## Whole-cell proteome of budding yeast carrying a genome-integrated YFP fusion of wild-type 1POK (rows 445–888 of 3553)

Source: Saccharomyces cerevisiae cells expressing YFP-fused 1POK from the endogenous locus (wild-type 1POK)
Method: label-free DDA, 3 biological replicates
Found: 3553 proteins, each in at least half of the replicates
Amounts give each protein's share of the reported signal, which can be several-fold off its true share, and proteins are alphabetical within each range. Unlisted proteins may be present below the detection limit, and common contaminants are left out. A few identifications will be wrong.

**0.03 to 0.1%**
Acyl-CoA-binding protein (ACB1) [P31787]; Phosphoribosylaminoimidazole carboxylase (ADE2) [P21264]; Altered inheritance of mitochondria protein 9, mitochondrial (AIM9) [P40053]; D-arabinono-1,4-lactone oxidase (ALO1) [P54783]; Actin-related protein 2/3 complex subunit 5 (ARC15) [P40518]; Protein ARG5,6, mitochondrial (ARG5,6) [Q01217]; Phospho-2-dehydro-3-deoxyheptonate aldolase, tyrosine-inhibited (ARO4) [P32449]; Chorismate mutase (ARO7) [P32178]; Actin-related protein 2 (ARP2) [P32381]; Asparagine synthetase [glutamine-hydrolyzing] 1 (ASN1) [P49089]; ATP synthase subunit d, mitochondrial (ATP7) [P30902]; Protein BFR2 (BFR2) [Q06631]; F-actin-capping protein subunit alpha (CAP1) [P28495]; Arginase (CAR1) [P00812]; Cytochrome c peroxidase, mitochondrial (CCP1) [P00431]; Superoxide dismutase 1 copper chaperone (CCS1) [P40202]; T-complex protein 1 subunit epsilon (CCT5) [P40413]; Coatomer subunit alpha (COP1) [P53622]; Cytochrome c oxidase subunit 6, mitochondrial (COX6) [P00427].
Peptidyl-prolyl cis-trans isomerase D (CPR5) [P35176]; Cruciform DNA-recognizing protein 1 (CRP1) [P38845]; Phosphatidylinositol transfer protein CSR1 (CSR1) [Q06705]; ATP-dependent RNA helicase DBP3 (DBP3) [P20447]; RNA polymerase II degradation factor 1 (DEF1) [P35732]; Dynamin-related protein DNM1 (DNM1) [P54861]; Urea amidolyase (DUR1,2) [P32528]; Medium-chain fatty acid ethyl ester synthase/esterase 2 (EHT1) [P38295]; Essential nuclear protein 1 (ENP1) [P38333]; Epsin-3 (ENT3) [P47160]; Sterol 24-C-methyltransferase ERG6 (ERG6) [P25087]; Squalene synthase ERG9 (ERG9) [P29704]; Endoplasmic reticulum vesicle protein 25 (ERV25) [P54837]; Peptidyl-prolyl cis-trans isomerase (FPR3) [P38911]; Fumarate reductase 1 (FRD1) [P32614]; Family of serine hydrolases 1 (FSH1) [P38777]; Fumarate hydratase, mitochondrial (FUM1) [P08417]; Serine/arginine (SR)-type shuttling mRNA binding protein GBP2 (GBP2) [P25555]; Eukaryotic translation initiation factor 2 subunit gamma (GCD11) [P32481].
ADP-ribosylation factor GTPase-activating protein GCS1 (GCS1) [P35197]; Glycine dehydrogenase (decarboxylating), mitochondrial (GCV2) [P49095]; Rab GDP-dissociation inhibitor (GDI1) [P39958]; Mitochondrial GTP/GDP carrier protein 1 (GGC1) [P38988]; Serine/threonine-protein phosphatase PP1-2 (GLC7) [P32598]; Glycerol-3-phosphate dehydrogenase [NAD(+)] 1 (GPD1) [Q00055]; Glycerol-3-phosphate dehydrogenase [NAD(+)] 2, mitochondrial (GPD2) [P41911]; Glycogen phosphorylase (GPH1) [P06738]; Glucose-signaling factor 2 (GSF2) [Q04697]; Glutathione S-transferase 1 (GTT1) [P40582]; Inosine triphosphate pyrophosphatase (HAM1) [P47119]; Hsp90 co-chaperone HCH1 (HCH1) [P53834]; Heterogeneous nuclear rnp K-like protein 2 (HEK2) [P38199]; High mobility group protein 1 (HMO1) [Q03973]; Heat shock protein 78, mitochondrial (HSP78) [P33416]; Eukaryotic translation initiation factor 5A-1 (HYP2) [P23301]; Glutathione peroxidase-like peroxiredoxin HYR1 (HYR1) [P40581]; Isocitrate dehydrogenase [NAD] subunit 2, mitochondrial (IDH2) [P28241]; Isopentenyl-diphosphate delta-isomerase (IDI1) [P15496].
Oxysterol-binding protein homolog 4 (KES1) [P35844]; RNA cytidine acetyltransferase (KRE33) [P53914]; Alpha-1,2 mannosyltransferase KTR1 (KTR1) [P27810]; Cysteine proteinase 1, mitochondrial (LAP3) [Q01532]; Succinate--CoA ligase [ADP-forming] subunit beta, mitochondrial (LSC2) [P53312]; Mitochondrial-processing peptidase subunit alpha (MAS2) [P11914]; NADH-cytochrome b5 reductase 2 (MCR1) [P36060]; Mitochondrial distribution and morphology protein 38 (MDM38) [Q08179]; Lysine--tRNA ligase, mitochondrial (MSK1) [P32048]; Diphosphomevalonate decarboxylase (MVD1) [P32377]; Myosin-2 (MYO2) [P19524]; Nucleolar protein NET1 (NET1) [P47035]; H/ACA ribonucleoprotein complex subunit NHP2 (NHP2) [P32495]; Pescadillo homolog (NOP7) [P53261]; Nucleoporin NUP133 (NUP133) [P36161]; Nucleoporin NUP2 (NUP2) [P32499]; Nucleoporin NUP60 (NUP60) [P39705]; 5-oxoprolinase (OXP1) [P28273]; 2-dehydropantoate 2-reductase (PAN5) [P38787].
Profilin (PFY1) [P07274]; Plasma membrane-associated coenzyme Q6 reductase PGA3 (PGA3) [Q12746]; Prohibitin-2 (PHB2) [P50085]; FACT complex subunit POB3 (POB3) [Q04636]; Pyrroline-5-carboxylate reductase (PRO3) [P32263]; Pre-mRNA-splicing factor ATP-dependent RNA helicase PRP43 (PRP43) [P53131]; Ribose-phosphate pyrophosphokinase 5 (PRS5) [Q12265]; Proteasome subunit alpha type-5 (PUP2) [P32379]; Delta-1-pyrroline-5-carboxylate dehydrogenase, mitochondrial (PUT2) [P07275]; Polyol phosphate phosphatase PYP1 (PYP1) [P53981]; UDP-N-acetylglucosamine pyrophosphorylase (QRI1) [P43123]; 3,4-dihydroxy-2-butanone 4-phosphate synthase (RIB3) [Q99258]; Translation initiation factor RLI1 (RLI1) [Q03195]; Ribonucleoside-diphosphate reductase large chain 1 (RNR1) [P21524]; DNA-directed RNA polymerase I subunit RPA135 (RPA135) [P22138]; DNA-directed RNA polymerase I subunit RPA49 (RPA49) [Q01080]; Large ribosomal subunit protein eL30 (RPL30) [P14120]; Large ribosomal subunit protein eL6A (RPL6A) [Q02326]; Ubiquitin carboxyl-terminal hydrolase RPN11 (RPN11) [P43588].
26S proteasome regulatory subunit 8 homolog (RPT6) [Q01939]; E3 ubiquitin-protein ligase RSP5 (RSP5) [P39940]; Reticulon-like protein 1 (RTN1) [Q04947]; RuvB-like protein 1 (RVB1) [Q03940]; Reduced viability upon starvation protein 167 (RVS167) [P39743]; Phosphatidylinositol-3-phosphatase SAC1 (SAC1) [P32368]; Proteasome subunit alpha type-1 (SCL1) [P21243]; Protein phosphatase 1 regulatory subunit SDS22 (SDS22) [P36047]; Alpha-soluble NSF attachment protein (SEC17) [P32602]; Vesicular-fusion protein SEC18 (SEC18) [P18759]; Protein transport protein SEC24 (SEC24) [P40482]; Coatomer subunit beta (SEC26) [P41810]; Coatomer subunit epsilon (SEC28) [P40509]; Protein translocation protein SEC63 (SEC63) [P14906]; Sedoheptulose 1,7-bisphosphatase (SHB17) [P36136]; Suppressor of kinetochore protein 1 (SKP1) [P52286]; Protein SLY1 (SLY1) [P22213]; Superoxide dismutase [Mn], mitochondrial (SOD2) [P00447]; Transcription factor SPN1 (SPN1) [Q06505].
FACT complex subunit SPT16 (SPT16) [P32558]; Transcription elongation factor SPT6 (SPT6) [P23615]; Suppressor protein SRP40 (SRP40) [P32583]; Nuclear cap-binding protein complex subunit 1 (STO1) [P34160]; Eukaryotic translation initiation factor 2 subunit beta (SUI3) [P09064]; Suppressor of yeast profilin deletion (SYP1) [P25623]; SAGA complex/transcription factor TFIID complex subunit TAF6 (TAF6) [P53040]; Tricalbin-3 (TCB3) [Q03640]; Eukaryotic translation initiation factor 1A (TIF11) [P38912]; Eukaryotic translation initiation factor 3 subunit G (TIF35) [Q04067]; Eukaryotic initiation factor 4F subunit p150 (TIF4631) [P39935]; E3 ubiquitin-protein ligase TOM1 (TOM1) [Q03280]; Protein phosphatase PP2A regulatory subunit A (TPD3) [P31383]; Tropomyosin-2 (TPM2) [P40414]; Trehalose-phosphatase (TPS2) [P31688]; Trehalose synthase complex regulatory subunit TSL1 (TSL1) [P38427]; Tubulin alpha-1 chain (TUB1) [P09733]; Uridylate kinase (URA6) [P15700]; Nucleolar pre-ribosomal-associated protein 1 (URB1) [P34241].
U3 small nucleolar RNA-associated protein 10 (UTP10) [P42945]; U3 small nucleolar RNA-associated protein 20 (UTP20) [P35194]; Vacuolar protein 8 (VAC8) [P39968]; V-type proton ATPase subunit G (VMA10) [P48836]; V-type proton ATPase subunit D (VMA8) [P32610]; Vacuolar protein sorting-associated protein 4 (VPS4) [P52917]; t-SNARE VTI1 (VTI1) [Q04338]; Ankyrin repeat-containing protein YAR1 (YAR1) [P46683]; Flavoprotein-like protein YCP4 (YCP4) [P25349]; Synaptobrevin homolog YKT6 (YKT6) [P36015]; Uncharacterized protein YLR257W (YLR257W) [Q06146]; Uncharacterized protein YNL134C (YNL134C) [P53912]; Uncharacterized protein YOL098C (YOL098C) [Q12496]; Protein PBDC1 homolog (YPL225W) [Q08971]; Putative pyridoxal reductase (YPR127W) [Q06494]; GTP-binding protein YPT52 (YPT52) [P36018]; Ypt/Rab-type GTPase YPT7 (YPT7) [P32939]; ADP-ribose pyrophosphatase (YSA1) [Q01976].

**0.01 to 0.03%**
Alanine/arginine aminopeptidase (AAP1) [P37898]; tRNA(Thr) (cytosine(32)-N(3))-methyltransferase (ABP140) [Q08641]; Homocitrate dehydratase, mitochondrial (ACO2) [P39533]; NADP-dependent alcohol dehydrogenase 6 (ADH6) [Q04894]; ATPase family gene 2 protein (AFG2) [P32794]; Alanine aminotransferase, mitochondrial (ALT1) [P52893]; AMP deaminase (AMD1) [P15274]; Vacuolar aminopeptidase 1 (APE1) [P14904]; Aspartyl aminopeptidase 4 (APE4) [P38821]; AP-3 complex subunit delta (APL5) [Q08951]; AP-3 complex subunit beta (APL6) [P46682]; Apurinic-apyrimidinic endonuclease 1 (APN1) [P22936]; Argininosuccinate synthase (ARG1) [P22768]; NADPH-dependent aldehyde reductase ARI1 (ARI1) [P53111]; Phospho-2-dehydro-3-deoxyheptonate aldolase, phenylalanine-inhibited (ARO3) [P14843]; Probable metalloprotease ARX1 (ARX1) [Q03862]; Autophagy-related protein 27 (ATG27) [P46989]; cAMP-dependent protein kinase regulatory subunit (BCY1) [P07278].
GTPase-activating protein BEM2/IPL2 (BEM2) [P39960]; Protein BMH2 (BMH2) [P34730]; 3-hydroxyanthranilate 3,4-dioxygenase (BNA1) [P47096]; UBP3-associated protein BRE5 (BRE5) [P53741]; Vacuolar-sorting protein BRO1 (BRO1) [P48582]; Cap-associated protein CAF20 (CAF20) [P12962]; Protein CAJ1 (CAJ1) [P39101]; Nuclear cap-binding protein subunit 2 (CBC2) [Q08920]; Cell division control protein 12 (CDC12) [P32468]; Cyclin-dependent kinase 1 (CDC28) [P00546]; General negative regulator of transcription subunit 1 (CDC39) [P25655]; Cell division control protein 53 (CDC53) [Q12018]; mRNA-capping enzyme subunit beta (CET1) [O13297]; Catabolic L-serine/threonine dehydratase (CHA1) [P25379]; Proteasome-interacting protein CIC1 (CIC1) [P38779]; Probable electron transfer flavoprotein subunit beta (CIR1) [P42940]; Casein kinase II subunit alpha' (CKA2) [P19454]; Choline kinase (CKI1) [P20485].
Clathrin light chain (CLC1) [P17891]; Calmodulin (CMD1) [P06787]; Hsp70/Hsp90 co-chaperone CNS1 (CNS1) [P33313]; Cytochrome c oxidase subunit 2 (COX2) [P00410]; Peptidyl-prolyl cis-trans isomerase C, mitochondrial (CPR3) [P25719]; Ubiquitin-binding protein CUE5 (CUE5) [Q08412]; Mannosyl-oligosaccharide glucosidase (CWH41) [P53008]; General transcriptional corepressor CYC8 (CYC8) [P14922]; Presequence protease, mitochondrial (CYM1) [P32898]; ATP-dependent RNA helicase DBP9 (DBP9) [Q06218]; m7GpppN-mRNA hydrolase (DCP2) [P53550]; Exosome complex exonuclease DIS3 (DIS3) [Q08162]; Ubiquitin domain-containing protein DSK2 (DSK2) [P48510]; Cell wall protein ECM33 (ECM33) [P38248]; Enhancer of mRNA-decapping protein 3 (EDC3) [P39998]; Protein-lysine N-methyltransferase EFM5 (EFM5) [P53200]; Putative glucokinase-2 (EMI2) [Q04409]; Essential for maintenance of the cell wall protein 1 (EMW1) [P42842].
Actin cytoskeleton-regulatory complex protein END3 (END3) [P39013]; Squalene epoxidase ERG1 (ERG1) [P32476]; C-8 sterol isomerase ERG2 (ERG2) [P32352]; Sterol-4-alpha-carboxylate 3-dehydrogenase ERG26, decarboxylating (ERG26) [P53199]; 3-keto-steroid reductase ERG27 (ERG27) [Q12452]; Endoplasmic oxidoreductin-1 (ERO1) [Q03103]; Peptidyl-prolyl cis-trans isomerase ESS1 (ESS1) [P22696]; Enhancer of translation termination 1 (ETT1) [Q08421]; Protein disulfide-isomerase EUG1 (EUG1) [P32474]; Long-chain-fatty-acid--CoA ligase 4 (FAA4) [P47912]; Cytosine deaminase (FCY1) [Q12178]; 1,3-beta-glucan synthase component FKS1 (FKS1) [P38631]; Folic acid synthesis protein FOL1 (FOL1) [P53848]; Peptidyl-prolyl cis-trans isomerase FPR2 (FPR2) [P32472]; Sideroflexin FSF1 (FSF1) [Q12029]; H/ACA ribonucleoprotein complex subunit GAR1 (GAR1) [P28007]; Translation initiation factor eIF2B subunit epsilon (GCD6) [P32501]; Translation initiation factor eIF2B subunit beta (GCD7) [P32502].
Aminomethyltransferase, mitochondrial (GCV1) [P48015]; Guanosine-diphosphatase (GDA1) [P32621]; ARF guanine-nucleotide exchange factor 2 (GEA2) [P39993]; Golgi to ER traffic protein 4 (GET4) [Q12125]; Glutamine--fructose-6-phosphate aminotransferase [isomerizing] (GFA1) [P14742]; ADP-ribosylation factor-binding protein GGA2 (GGA2) [P38817]; Prefoldin subunit 2 (GIM4) [P40005]; Glutamine synthetase (GLN1) [P32288]; ADP-ribosylation factor GTPase-activating protein GLO3 (GLO3) [P38682]; Golgi SNAP receptor complex member 1 (GOS1) [P38736]; Glycerol-1-phosphate phosphohydrolase 2 (GPP2) [P40106]; Glutathione peroxidase-like peroxiredoxin 2 (GPX2) [P38143]; ATP-dependent RNA helicase HAS1 (HAS1) [Q03532]; Uroporphyrinogen decarboxylase (HEM12) [P32347]; Oxygen-dependent coproporphyrinogen-III oxidase (HEM13) [P11353]; Protein HGH1 (HGH1) [P48362]; Histone H1 (HHO1) [P53551]; Aspartokinase (HOM3) [P10869].
Nuclear polyadenylated RNA-binding protein 4 (HRP1) [Q99383]; Histone H2A.Z (HTZ1) [Q12692]; Elongator complex protein 1 (IKI3) [Q06706]; Acetolactate synthase small subunit, mitochondrial (ILV6) [P25605]; Inosine-5'-monophosphate dehydrogenase 2 (IMD2) [P38697]; Golgin IMH1 (IMH1) [Q06704]; Benzil reductase ((S)-benzoin forming) IRC24 (IRC24) [P40580]; IMP-specific 5'-nucleotidase 1 (ISN1) [Q99312]; Importin subunit beta-2 (KAP104) [P38217]; Kelch repeat-containing protein 1 (KEL1) [P38853]; Pheromone-processing carboxypeptidase KEX1 (KEX1) [P09620]; Dihydrolipoyllysine-residue succinyltransferase component of 2-oxoglutarate dehydrogenase complex, mitochondrial (KGD2) [P19262]; Beta-glucan synthesis-associated protein KRE6 (KRE6) [P32486]; Protein KRI1 (KRI1) [P42846]; Leucine aminopeptidase 2 (LAP2) [Q10740]; 2-isopropylmalate synthase 2, mitochondrial (LEU9) [Q12166]; Heat shock protein 70 homolog LHS1 (LHS1) [P36016]; Dihydrolipoyl dehydrogenase, mitochondrial (LPD1) [P09624].
LAS seventeen-binding protein 1 (LSB1) [P53281]; Large subunit GTPase 1 (LSG1) [P53145]; LSM complex subunit LSM4 (LSM4) [P40070]; Homocitrate synthase, mitochondrial (LYS21) [Q12122]; Homoaconitase, mitochondrial (LYS4) [P49367]; NAD-dependent malic enzyme, mitochondrial (MAE1) [P36013]; Methionine aminopeptidase 2 (MAP2) [P38174]; Mitochondrial-processing peptidase subunit beta (MAS1) [P10507]; Metacaspase-1 (MCA1) [Q08601]; DNA replication licensing factor MCM3 (MCM3) [P24279]; DNA replication licensing factor MCM4 (MCM4) [P30665]; Signal transduction protein MDG1 (MDG1) [P53885]; Ubiquitin-like protein MDY2 (MDY2) [Q12285]; Methylenetetrahydrofolate reductase 2 (MET13) [P53128]; 3'(2'),5'-bisphosphate nucleotidase (MET22) [P32179]; Sulfite reductase [NADPH] subunit beta (MET5) [P47169]; Alpha-1,2-mannosyltransferase MNN2 (MNN2) [P38069]; U3 small nucleolar RNA-associated protein MPP10 (MPP10) [P47083].
Methylthioribose-1-phosphate isomerase (MRI1) [Q06489]; Ribosome assembly factor MRT4 (MRT4) [P33201]; Meiotic sister chromatid recombination protein 1 (MSC1) [Q03104]; Putative aldehyde dehydrogenase-like protein YHR039C (MSC7) [P38694]; Methylenetetrahydrofolate dehydrogenase [NAD(+)] (MTD1) [Q02046]; Nuclear polyadenylated RNA-binding protein 3 (NAB3) [P38996]; N-terminal acetyltransferase A complex subunit NAT1 (NAT1) [P12945]; Protein NBA1 (NBA1) [Q08229]; Endonuclease NBR9 (NBR9) [Q08954]; External NADH-ubiquinone oxidoreductase 1, mitochondrial (NDE1) [P40215]; NifU-like protein, mitochondrial (NFU1) [P32860]; NGG1-interacting factor 3 (NIF3) [P53081]; Omega-amidase NIT3 (NIT3) [P49954]; Nonsense-mediated mRNA decay protein 5 (NMD5) [P46970]; Nucleolar complex protein 2 (NOC2) [P39744]; Nucleolar GTP-binding protein 2 (NOG2) [P53742]; 25S rRNA (cytosine(2870)-C(5))-methyltransferase (NOP2) [P40991]; Nucleolar protein 6 (NOP6) [Q07623].
General negative regulator of transcription subunit 5 (NOT5) [Q12514]; Chromatin structure-remodeling complex subunit RSC7 (NPL6) [P32832]; Nucleoporin NSP1 (NSP1) [P14907]; Nuclear transport factor 2 (NTF2) [P33331]; Cytosolic neutral trehalase (NTH1) [P32356]; Nucleoporin NUP159 (NUP159) [P40477]; Nucleoporin NUP192 (NUP192) [P47054]; Mitochondrial outer membrane protein OM45 (OM45) [P16547]; Deadenylation-dependent mRNA-decapping factor PAT1 (PAT1) [P25644]; Protease B inhibitor 2 (PBI2) [P0CT04]; Vacuolar protein sorting/targeting protein VPS10 (PEP1) [P32319]; Protein PET10 (PET10) [P36139]; Peroxisomal membrane protein import receptor PEX19 (PEX19) [Q07418]; Prefoldin subunit 1 (PFD1) [P46988]; Phosphoglucomutase 1 (PGM1) [P33401]; Repressible alkaline phosphatase (PHO8) [P11491]; Phosphate system positive regulatory protein PHO81 (PHO81) [P17442]; Serine/threonine-protein phosphatase T (PPT1) [P53043].
Polyphosphatase (PPX1) [P38698]; Cerevisin (PRB1) [P09232]; Probable proteasome subunit alpha type-7 (PRE10) [P21242]; Proteasome subunit beta type-1 (PRE3) [P38624]; Proteasome subunit beta type-6 (PRE7) [P23724]; Proteasome subunit alpha type-2 (PRE8) [P23639]; Glutamate 5-kinase (PRO1) [P32264]; Protein PSP2 (PSP2) [P50109]; Protein phosphatase 2C homolog 2 (PTC2) [P39966]; Pumilio homology domain family member 6 (PUF6) [Q04373]; Proteasome subunit beta type-3 (PUP3) [P25451]; Multisubstrate pseudouridine synthase 7 (PUS7) [Q08647]; Periodic tryptophan protein 1 (PWP1) [P21304]; Cytochrome b-c1 complex subunit 7, mitochondrial (QCR7) [P00128]; DNA-binding protein RAP1 (RAP1) [P11938]; Ras-like protein 2 (RAS2) [P01120]; Ribosome-interacting GTPase 1 (RBG1) [P39729]; Tubulin-specific chaperone A (RBL2) [P48606].
Regulator of calcineurin 2 (RCN2) [Q12044]; Rho GDP-dissociation inhibitor (RDI1) [Q12434]; Coatomer subunit delta (RET2) [P43621]; Replication factor A protein 1 (RFA1) [P22336]; Replication factor C subunit 2 (RFC2) [P40348]; Replication factor C subunit 3 (RFC3) [P38629]; Ribosome assembly protein 1 (RIA1) [P53893]; 6,7-dimethyl-8-ribityllumazine synthase (RIB4) [P50861]; Pre-rRNA-processing protein RIX1 (RIX1) [P38883]; Ribosome biogenesis ATPase RIX7 (RIX7) [Q07844]; Ribose-5-phosphate isomerase (RKI1) [Q12189]; Ribosome biogenesis protein RLP7 (RLP7) [P40693]; Ribonucleoside-diphosphate reductase small chain 1 (RNR2) [P09938]; DNA-directed RNA polymerase II subunit RPB11 (RPB11) [P38902]; DNA-directed RNA polymerases I and III subunit RPAC2 (RPC19) [P28000]; Ribulose-phosphate 3-epimerase (RPE1) [P46969]; Large ribosomal subunit protein eL13B (RPL13B) [P40212]; Large ribosomal subunit protein eL33A (RPL33A) [P05744].
Large ribosomal subunit protein eL34B (RPL34B) [P40525]; Large ribosomal subunit protein eL37A (RPL37A) [P49166]; Large ribosomal subunit protein eL43A (RPL43A) [P0CX25]; Large ribosomal subunit protein uL4B (RPL4B) [P49626]; Large ribosomal subunit protein eL8A (RPL8A) [P17076]; 26S proteasome regulatory subunit RPN5 (RPN5) [Q12250]; 26S proteasome regulatory subunit RPN8 (RPN8) [Q08723]; Small ribosomal subunit protein eS30A (RPS30A) [P0CX33]; 26S proteasome subunit RPT4 (RPT4) [P53549]; ATP-dependent rRNA helicase RRP3 (RRP3) [P38712]; Chromatin structure-remodeling complex protein RSC8 (RSC8) [P43609]; RuvB-like protein 2 (RVB2) [Q12464]; Homocysteine S-methyltransferase 2 (SAM4) [Q08985]; Something about silencing protein 10 (SAS10) [Q12136]; Probable family 17 glucosidase SCW4 (SCW4) [P53334]; Protein SDA1 (SDA1) [P53313]; Protein transport protein SEC13 (SEC13) [Q04491]; Coatomer subunit beta' (SEC27) [P41811].
Protein transport protein SEC61 (SEC61) [P32915]; Protein SEY1 (SEY1) [Q99287]; Phosphatidylinositol transfer protein SFH5 (SFH5) [P47008]; Outer spore wall assembly protein SHE10 (SHE10) [P53075]; UBX domain-containing protein 1 (SHP1) [P34223]; Seventh homolog of septin 1 (SHS1) [Q07657]; Actin cytoskeleton-regulatory complex protein SLA1 (SLA1) [P32790]; Cell wall assembly regulator SMI1 (SMI1) [P32566]; 5'-AMP-activated protein kinase subunit gamma (SNF4) [P12904]; Endoplasmic reticulum transmembrane helix translocase (SPF1) [P39986]; Transcription elongation factor SPT5 (SPT5) [P27692]; Signal recognition particle subunit SRP14 (SRP14) [P38985]; Signal recognition particle subunit SRP54 (SRP54) [P20424]; Signal recognition particle subunit SRP68 (SRP68) [P38687]; Heat shock protein SSA4 (SSA4) [P22202]; Protein SSD1 (SSD1) [P24276]; Heat shock protein homolog SSE2 (SSE2) [P32590]; Protein SSO2 (SSO2) [P39926].
Protein SSP120 (SSP120) [P39931]; A-factor-processing enzyme (STE23) [Q06010]; Eukaryotic translation initiation factor eIF-1 (SUI1) [P32911]; Eukaryotic translation initiation factor 2 subunit alpha (SUI2) [P20459]; Eukaryotic peptide chain release factor GTP-binding subunit (SUP35) [P05453]; SWI/SNF complex subunit SWI3 (SWI3) [P32591]; Transcription initiation factor TFIID subunit 14 (TAF14) [P35189]; Glyceraldehyde-3-phosphate dehydrogenase 2 (TDH2) [P00358]; Eukaryotic initiation factor 4F subunit p130 (TIF4632) [P39936]; Mitochondrial import inner membrane translocase subunit TIM44 (TIM44) [Q01852]; Mitochondrial import inner membrane translocase subunit TIM50 (TIM50) [Q02776]; Protein TMA108 (TMA108) [P40462]; Translation machinery-associated protein 17 (TMA17) [Q12513]; Translation machinery-associated protein 22 (TMA22) [P47089]; Translation machinery-associated protein 7 (TMA7) [Q3E764]; Mitochondrial import receptor subunit TOM22 (TOM22) [P49334]; Protein TOM71 (TOM71) [P38825]; Prolyl 3,4-dihydroxylase TPA1 (TPA1) [P40032].
Trehalose synthase complex regulatory subunit TPS3 (TPS3) [P38426]; tRNA (guanine(26)-N(2))-dimethyltransferase, mitochondrial (TRM1) [P15565]; Multifunctional tryptophan biosynthesis protein (TRP3) [P00937]; Ribosome biogenesis protein TSR1 (TSR1) [Q07381]; Thiosulfate sulfurtransferase TUM1 (TUM1) [Q08686]; Ubiquitin-conjugating enzyme E2 1 (UBC1) [P21734]; Ubiquitin-conjugating enzyme E2 13 (UBC13) [P52490]; Ubiquitin carboxyl-terminal hydrolase 2 (UBP2) [Q01476]; Ubiquitin carboxyl-terminal hydrolase 6 (UBP6) [P43593]; E4 ubiquitin-protein ligase UFD2 (UFD2) [P54860]; 4-aminobutyrate aminotransferase (UGA1) [P17649]; Dihydroorotase (URA4) [P20051]; Orotate phosphoribosyltransferase 1 (URA5) [P13298]; U3 small nucleolar RNA-associated protein 22 (UTP22) [P53254]; Enolase-phosphatase E1 (UTR4) [P32626]; Inositol hexakisphosphate and diphosphoinositol-pentakisphosphate kinase (VIP1) [Q06685]; Intermembrane lipid transfer protein VPS13 (VPS13) [Q07878]; Dolichyl-diphosphooligosaccharide--protein glycosyltransferase subunit WBP1 (WBP1) [P33767].
WW domain-containing protein WWM1 (WWM1) [P43582]; Pyridoxal phosphate homeostasis protein (YBL036C) [P38197]; Uncharacterized glycosyl hydrolase YBR056W (YBR056W) [P38081]; Ankyrin repeat-containing protein YCR051W (YCR051W) [P25631]; MYG1 protein YER156C (YER156C) [P40093]; Uncharacterized protein YFR016C (YFR016C) [P43597]; Ankyrin repeat-containing protein YGL242C (YGL242C) [P53066]; LOG family protein YJL055W (YJL055W) [P47044]; Prefoldin subunit 6 (YKE2) [P52553]; Probable pseudouridine-5'-phosphatase YKL033W-A (YKL033W-A) [Q86ZR7]; IML2-like protein YKR018C (YKR018C) [P36114]; Mitochondrial inner membrane i-AAA protease supercomplex subunit YME1 (YME1) [P32795]; Damage-control phosphatase YMR027W (YMR027W) [Q04371]; Glucose-6-phosphate 1-epimerase (YMR099C) [Q03161]; Uncharacterized protein YMR196W (YMR196W) [Q04336]; Uncharacterized protein YMR315W (YMR315W) [Q04869]; Uncharacterized protein YNL108C (YNL108C) [P53929]; UPF0674 endoplasmic reticulum membrane protein YNR021W (YNR021W) [P53723].
Uncharacterized protein YNR034W-A (YNR034W-A) [Q3E841]; Uncharacterized hydrolase YOR131C (YOR131C) [Q12486]; Uncharacterized protein YPR148C (YPR148C) [Q06523]; Ran-specific GTPase-activating protein 1 (YRB1) [P41920]; Zinc finger chaperone ZPR1 (ZPR1) [P53303].